Title: DnaJ heat shock protein family (Hsp40) member C6 (DNAJC6) in Chlorocebus sabaeus

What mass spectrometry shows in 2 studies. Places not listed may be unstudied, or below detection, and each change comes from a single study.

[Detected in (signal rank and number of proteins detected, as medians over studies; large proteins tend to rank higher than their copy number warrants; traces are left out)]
- Vero E6 cells  rank 4000 of 6100 (1 study)
- COS-7 cells  rank 5400 of 7900 (1 study)

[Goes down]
- SARS-CoV-2 infection (24 h) vs mock [Vero E6 African green monkey kidney cells]: 1.3-fold (n=3)